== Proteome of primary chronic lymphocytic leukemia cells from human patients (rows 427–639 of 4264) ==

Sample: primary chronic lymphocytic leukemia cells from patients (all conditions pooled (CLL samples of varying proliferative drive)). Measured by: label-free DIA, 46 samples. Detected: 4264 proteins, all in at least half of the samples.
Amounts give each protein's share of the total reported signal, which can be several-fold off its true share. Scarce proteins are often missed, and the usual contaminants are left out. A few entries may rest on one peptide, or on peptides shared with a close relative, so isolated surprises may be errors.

Symbol	Accession	Protein name	Share (%)	Found in
HNRNPH3	P31942	Heterogeneous nuclear ribonucleoprotein H3	0.031	46/46
HNRNPA0	Q13151	Heterogeneous nuclear ribonucleoprotein A0	0.031	46/46
TXNDC5	Q8NBS9	Thioredoxin domain-containing protein 5	0.031	46/46
EEF1D	P29692	Elongation factor 1-delta	0.031	46/46
LSM6	P62312	U6 snRNA-associated Sm-like protein LSm6	0.031	46/46
CCT5	P48643	T-complex protein 1 subunit epsilon	0.031	46/46
SEPTIN11	Q9NVA2	Septin-11	0.031	46/46
S100A11	P31949	Protein S100-A11	0.031	46/46
ICAM3	P32942	Intercellular adhesion molecule 3	0.031	46/46
ATP2A3	Q93084	Sarcoplasmic/endoplasmic reticulum calcium ATPase 3	0.031	46/46
SPTBN1	Q01082	Spectrin beta chain, non-erythrocytic 1	0.031	46/46
NUTF2	P61970	Nuclear transport factor 2	0.031	46/46
NSF	P46459	Vesicle-fusing ATPase	0.031	46/46
RPA1	P27694	Replication protein A 70 kDa DNA-binding subunit	0.03	46/46
RPL11	P62913	Large ribosomal subunit protein uL5	0.03	46/46
HSD17B10	Q99714	3-hydroxyacyl-CoA dehydrogenase type-2	0.03	46/46
ECI1	P42126	Enoyl-CoA delta isomerase 1, mitochondrial	0.03	46/46
GRHPR	Q9UBQ7	Glyoxylate reductase/hydroxypyruvate reductase	0.03	46/46
RAB5C	P51148	Ras-related protein Rab-5C	0.03	46/46
H1-10	Q92522	Histone H1.10	0.03	46/46
SRI	P30626	Sorcin	0.03	46/46
CRIP1	P50238	Cysteine-rich protein 1	0.03	46/46
SND1	Q7KZF4	Staphylococcal nuclease domain-containing protein 1	0.03	46/46
PABPC1	P11940	Polyadenylate-binding protein 1	0.03	46/46
G6PD	P11413	Glucose-6-phosphate 1-dehydrogenase	0.03	46/46
ANP32E	Q9BTT0	Acidic leucine-rich nuclear phosphoprotein 32 family member E	0.03	46/46
ATIC	P31939	Bifunctional purine biosynthesis protein ATIC	0.03	46/46
HBG1	P69891	Hemoglobin subunit gamma-1	0.03	46/46
IGHM	P01871	Immunoglobulin heavy constant mu	0.03	44/46
MTPN	P58546	Myotrophin	0.03	46/46
CDC42	P60953	Cell division control protein 42 homolog	0.03	46/46
RUVBL1	Q9Y265	RuvB-like 1	0.03	46/46
NNT	Q13423	NAD(P) transhydrogenase, mitochondrial	0.029	46/46
TUBB2A	Q13885	Tubulin beta-2A chain	0.029	46/46
EIF4A2	Q14240	Eukaryotic initiation factor 4A-II	0.029	46/46
RALY	Q9UKM9	RNA-binding protein Raly	0.029	46/46
ALYREF	Q86V81	THO complex subunit 4	0.029	46/46
RPL13A	P40429	Large ribosomal subunit protein uL13	0.029	46/46
ADH5	P11766	Alcohol dehydrogenase class-3	0.029	46/46
RBM14	Q96PK6	RNA-binding protein 14	0.029	46/46
BUB3	O43684	Mitotic checkpoint protein BUB3	0.029	46/46
ANXA7	P20073	Annexin A7	0.029	46/46
PSMB1	P20618	Proteasome subunit beta type-1	0.029	46/46
EEF1B2	P24534	Elongation factor 1-beta	0.028	46/46
SAMHD1	Q9Y3Z3	Deoxynucleoside triphosphate triphosphohydrolase SAMHD1	0.028	46/46
SWAP70	Q9UH65	Switch-associated protein 70	0.028	46/46
UQCRFS1	P47985	Cytochrome b-c1 complex subunit Rieske, mitochondrial	0.028	46/46
CAMK2D	Q13557	Calcium/calmodulin-dependent protein kinase type II subunit delta	0.028	46/46
FLNC	Q14315	Filamin-C	0.028	46/46
GPX1	P07203	Glutathione peroxidase 1	0.028	46/46
PPP2R1A	P30153	Serine/threonine-protein phosphatase 2A 65 kDa regulatory subunit A alpha isoform	0.028	46/46
CUTA	O60888	Protein CutA	0.028	46/46
RANBP1	P43487	Ran-specific GTPase-activating protein	0.028	46/46
FH	P07954	Fumarate hydratase, mitochondrial	0.028	46/46
SUCLG2	Q96I99	Succinate--CoA ligase [GDP-forming] subunit beta, mitochondrial	0.028	46/46
PPP1CA	P62136	Serine/threonine-protein phosphatase PP1-alpha catalytic subunit	0.028	46/46
PSMB2	P49721	Proteasome subunit beta type-2	0.027	46/46
PRPS1	P60891	Ribose-phosphate pyrophosphokinase 1	0.027	46/46
RCC2	Q9P258	Protein RCC2	0.027	46/46
SYNGR2	O43760	Synaptogyrin-2	0.027	46/46
LUC7L2	Q9Y383	Putative RNA-binding protein Luc7-like 2	0.027	46/46
DDB1	Q16531	DNA damage-binding protein 1	0.027	46/46
SF3B3	Q15393	Splicing factor 3B subunit 3	0.027	46/46
CAT	P04040	Catalase	0.027	46/46
KPNB1	Q14974	Importin subunit beta-1	0.027	46/46
SNRPA1	P09661	U2 small nuclear ribonucleoprotein A'	0.027	46/46
LYPLA1	O75608	Acyl-protein thioesterase 1	0.027	46/46
TMED9	Q9BVK6	Transmembrane emp24 domain-containing protein 9	0.027	46/46
UGP2	Q16851	UTP--glucose-1-phosphate uridylyltransferase	0.027	46/46
HCFC1	P51610	Host cell factor 1	0.027	46/46
PSMB9	P28065	Proteasome subunit beta type-9	0.026	46/46
SSBP1	Q04837	Single-stranded DNA-binding protein, mitochondrial	0.026	46/46
RPS11	P62280	Small ribosomal subunit protein uS17	0.026	46/46
PRKCB	P05771	Protein kinase C beta type	0.026	46/46
LYN	P07948	Tyrosine-protein kinase Lyn	0.026	46/46
OXCT1	P55809	Succinyl-CoA:3-ketoacid coenzyme A transferase 1, mitochondrial	0.026	46/46
RPL34	P49207	Large ribosomal subunit protein eL34	0.026	46/46
TCP1	P17987	T-complex protein 1 subunit alpha	0.026	46/46
HDAC1	Q13547	Histone deacetylase 1	0.026	46/46
COX8A	P10176	Cytochrome c oxidase subunit 8A, mitochondrial	0.026	43/46
RBBP4	Q09028	Histone-binding protein RBBP4	0.026	46/46
ATP5PB	P24539	ATP synthase peripheral stalk subunit b, mitochondrial	0.025	46/46
SNRPF	P62306	Small nuclear ribonucleoprotein F	0.025	46/46
SNX2	O60749	Sorting nexin-2	0.025	46/46
NIPSNAP2	O75323	Protein NipSnap homolog 2	0.025	46/46
EMSY	Q7Z589	BRCA2-interacting transcriptional repressor EMSY	0.025	46/46
WIPF1	O43516	WAS/WASL-interacting protein family member 1	0.025	46/46
CTSA	P10619	Lysosomal protective protein	0.025	46/46
OGDH	Q02218	2-oxoglutarate dehydrogenase complex component E1	0.025	46/46
AGPAT5	Q9NUQ2	1-acyl-sn-glycerol-3-phosphate acyltransferase epsilon	0.024	46/46
RPL32	P62910	Large ribosomal subunit protein eL32	0.024	46/46
CEPT1	Q9Y6K0	Choline/ethanolaminephosphotransferase 1	0.024	46/46
SF3B2	Q13435	Splicing factor 3B subunit 2	0.024	46/46
RUVBL2	Q9Y230	RuvB-like 2	0.024	46/46
CYB5R3	P00387	NADH-cytochrome b5 reductase 3	0.024	46/46
RTCB	Q9Y3I0	RNA-splicing ligase RtcB homolog	0.024	46/46
SMAP2	Q8WU79	Stromal membrane-associated protein 2	0.024	46/46
GATD3	P0DPI2	Glutamine amidotransferase-like class 1 domain-containing protein 3, mitochondrial	0.024	46/46
FAU	P62861	Ubiquitin-like FUBI-ribosomal protein eS30 fusion protein	0.024	46/46
RBM39	Q14498	RNA-binding protein 39	0.024	46/46
TOP1	P11387	DNA topoisomerase 1	0.024	46/46
PSIP1	O75475	PC4 and SFRS1-interacting protein	0.024	46/46
EHD1	Q9H4M9	EH domain-containing protein 1	0.024	46/46
ALOX5	P09917	Polyunsaturated fatty acid 5-lipoxygenase	0.024	46/46
SRSF9	Q13242	Serine/arginine-rich splicing factor 9	0.024	46/46
ARHGEF1	Q92888	Rho guanine nucleotide exchange factor 1	0.024	46/46
ATP5MK	Q96IX5	ATP synthase F(0) complex subunit k, mitochondrial	0.024	46/46
RPL27	P61353	Large ribosomal subunit protein eL27	0.024	46/46
TFAM	Q00059	Transcription factor A, mitochondrial	0.024	46/46
UBE2L3	P68036	Ubiquitin-conjugating enzyme E2 L3	0.024	46/46
SDHA	P31040	Succinate dehydrogenase [ubiquinone] flavoprotein subunit, mitochondrial	0.023	46/46
PUF60	Q9UHX1	Poly(U)-binding-splicing factor PUF60	0.023	46/46
RPL37A	P61513	Large ribosomal subunit protein eL43	0.023	46/46
DDX6	P26196	Probable ATP-dependent RNA helicase DDX6	0.023	46/46
DLD	P09622	Dihydrolipoyl dehydrogenase, mitochondrial	0.023	46/46
CHCHD3	Q9NX63	MICOS complex subunit MIC19	0.023	46/46
SEPTIN2	Q15019	Septin-2	0.023	46/46
DLAT	P10515	Dihydrolipoyllysine-residue acetyltransferase component of pyruvate dehydrogenase complex, mitochondrial	0.023	46/46
PLCG2	P16885	1-phosphatidylinositol 4,5-bisphosphate phosphodiesterase gamma-2	0.023	46/46
SRXN1	Q9BYN0	Sulfiredoxin-1	0.023	46/46
SBDS	Q9Y3A5	Ribosome maturation protein SBDS	0.023	46/46
RPA3	P35244	Replication protein A 14 kDa subunit	0.023	46/46
DGKA	P23743	Diacylglycerol kinase alpha	0.023	46/46
RPS17	P08708	Small ribosomal subunit protein eS17	0.023	46/46
GNG2	P59768	Guanine nucleotide-binding protein G(I)/G(S)/G(O) subunit gamma-2	0.023	46/46
PDCD6IP	Q8WUM4	Programmed cell death 6-interacting protein	0.023	46/46
TARDBP	Q13148	TAR DNA-binding protein 43	0.023	46/46
ACLY	P53396	ATP-citrate synthase	0.023	46/46
USP5	P45974	Ubiquitin carboxyl-terminal hydrolase 5	0.022	46/46
TRA2B	P62995	Transformer-2 protein homolog beta	0.022	46/46
ALDH5A1	P51649	Succinate-semialdehyde dehydrogenase, mitochondrial	0.022	46/46
PSMB4	P28070	Proteasome subunit beta type-4	0.022	46/46
STMN1	P16949	Stathmin	0.022	46/46
CCAR2	Q8N163	Cell cycle and apoptosis regulator protein 2	0.022	46/46
CCT4	P50991	T-complex protein 1 subunit delta	0.022	46/46
IRAG2	Q12912	Inositol 1,4,5-triphosphate receptor associated 2	0.022	46/46
P4HB	P07237	Protein disulfide-isomerase	0.022	46/46
FAM98B	Q52LJ0	Protein FAM98B	0.022	46/46
EFTUD2	Q15029	116 kDa U5 small nuclear ribonucleoprotein component	0.022	46/46
DARS1	P14868	Aspartate--tRNA ligase, cytoplasmic	0.022	46/46
GSTK1	Q9Y2Q3	Glutathione S-transferase kappa 1	0.022	46/46
GAR1	Q9NY12	H/ACA ribonucleoprotein complex subunit 1	0.022	46/46
TXNDC17	Q9BRA2	Thioredoxin domain-containing protein 17	0.022	46/46
EHD3	Q9NZN3	EH domain-containing protein 3	0.022	46/46
CYRIB	Q9NUQ9	CYFIP-related Rac1 interactor B	0.022	46/46
SDHB	P21912	Succinate dehydrogenase [ubiquinone] iron-sulfur subunit, mitochondrial	0.022	46/46
SPTAN1	Q13813	Spectrin alpha chain, non-erythrocytic 1	0.022	46/46
WARS1	P23381	Tryptophan--tRNA ligase, cytoplasmic	0.022	46/46
CPSF6	Q16630	Cleavage and polyadenylation specificity factor subunit 6	0.022	46/46
B2M	P61769	Beta-2-microglobulin	0.022	46/46
EDF1	O60869	Endothelial differentiation-related factor 1	0.022	46/46
HMGN4	O00479	High mobility group nucleosome-binding domain-containing protein 4	0.022	45/46
IDH3A	P50213	Isocitrate dehydrogenase [NAD] subunit alpha, mitochondrial	0.022	46/46
PDLIM1	O00151	PDZ and LIM domain protein 1	0.022	46/46
SRRT	Q9BXP5	Serrate RNA effector molecule homolog	0.021	46/46
GSN	P06396	Gelsolin	0.021	46/46
YWHAH	Q04917	14-3-3 protein eta	0.021	46/46
ERH	P84090	Enhancer of rudimentary homolog	0.021	46/46
ECHS1	P30084	Enoyl-CoA hydratase, mitochondrial	0.021	46/46
RPL9	P32969	Large ribosomal subunit protein uL6	0.021	46/46
NDUFB1	O75438	NADH dehydrogenase [ubiquinone] 1 beta subcomplex subunit 1	0.021	46/46
SF1	Q15637	Splicing factor 1	0.021	46/46
ACP1	P24666	Low molecular weight phosphotyrosine protein phosphatase	0.021	46/46
SELENOH	Q8IZQ5	Selenoprotein H	0.021	46/46
PPP2CA	P67775	Serine/threonine-protein phosphatase 2A catalytic subunit alpha isoform	0.021	46/46
NSFL1C	Q9UNZ2	NSFL1 cofactor p47	0.021	46/46
SFXN1	Q9H9B4	Sideroflexin-1	0.021	46/46
SNRPA	P09012	U1 small nuclear ribonucleoprotein A	0.021	46/46
VDAC3	Q9Y277	Non-selective voltage-gated ion channel VDAC3	0.021	46/46
SYNCRIP	O60506	Heterogeneous nuclear ribonucleoprotein Q	0.021	46/46
IVD	P26440	Isovaleryl-CoA dehydrogenase, mitochondrial	0.021	46/46
SF3A3	Q12874	Splicing factor 3A subunit 3	0.021	46/46
SEPTIN1	Q8WYJ6	Septin-1	0.021	46/46
Y-FGCZCont00347	Y-FGCZCont00347		0.02	46/46
LAMP1	P11279	Lysosome-associated membrane glycoprotein 1	0.02	46/46
BCLAF1	Q9NYF8	Bcl-2-associated transcription factor 1	0.02	46/46
TWF2	Q6IBS0	Twinfilin-2	0.02	46/46
PYHIN1	Q6K0P9	Pyrin and HIN domain-containing protein 1	0.02	46/46
VARS1	P26640	Valine--tRNA ligase	0.02	46/46
SLC25A1	P53007	Tricarboxylate transport protein, mitochondrial	0.02	46/46
ETHE1	O95571	Persulfide dioxygenase ETHE1, mitochondrial	0.02	46/46
EIF3A	Q14152	Eukaryotic translation initiation factor 3 subunit A	0.02	46/46
RPA2	P15927	Replication protein A 32 kDa subunit	0.02	46/46
SMCHD1	A6NHR9	Structural maintenance of chromosomes flexible hinge domain-containing protein 1	0.02	46/46
AIFM1	O95831	Apoptosis-inducing factor 1, mitochondrial	0.02	46/46
WDR87	Q6ZQQ6	WD repeat-containing protein 87	0.02	46/46
CELF2	O95319	CUGBP Elav-like family member 2	0.02	46/46
PLEC	Q15149	Plectin	0.02	46/46
UBA2	Q9UBT2	SUMO-activating enzyme subunit 2	0.02	46/46
AIP	O00170	AH receptor-interacting protein	0.02	46/46
ATP5PF	P18859	ATP synthase peripheral stalk subunit F6, mitochondrial	0.02	46/46
ARHGAP25	P42331	Rho GTPase-activating protein 25	0.02	46/46
SERBP1	Q8NC51	SERPINE1 mRNA-binding protein 1	0.02	46/46
TMX1	Q9H3N1	Thioredoxin-related transmembrane protein 1	0.02	46/46
CLN6	Q9NWW5	Ceroid-lipofuscinosis neuronal protein 6	0.02	45/46
DKC1	O60832	H/ACA ribonucleoprotein complex subunit DKC1	0.02	46/46
NUMA1	Q14980	Nuclear mitotic apparatus protein 1	0.02	46/46
TMA7	Q9Y2S6	Translation machinery-associated protein 7	0.02	46/46
COPA	P53621	Coatomer subunit alpha	0.02	46/46
GDI1	P31150	Rab GDP dissociation inhibitor alpha	0.02	46/46
EIF5A	P63241	Eukaryotic translation initiation factor 5A-1	0.019	46/46
CD53	P19397	Leukocyte surface antigen CD53	0.019	46/46
U2AF1	Q01081	Splicing factor U2AF 35 kDa subunit	0.019	46/46
THRAP3	Q9Y2W1	Thyroid hormone receptor-associated protein 3	0.019	46/46
DNPEP	Q9ULA0	Aspartyl aminopeptidase	0.019	46/46
NASP	P49321	Nuclear autoantigenic sperm protein	0.019	46/46
RPL10	P27635	Large ribosomal subunit protein uL16	0.019	46/46
PYCARD	Q9ULZ3	Apoptosis-associated speck-like protein containing a CARD	0.019	46/46
NHERF1	O14745	Na(+)/H(+) exchange regulatory cofactor NHE-RF1	0.019	46/46
SART3	Q15020	Spliceosome associated factor 3, U4/U6 recycling protein	0.019	46/46
UBTF	P17480	Nucleolar transcription factor 1	0.019	46/46
ZNF207	O43670	BUB3-interacting and GLEBS motif-containing protein ZNF207	0.019	46/46
H2AX	P16104	Histone H2AX	0.019	45/46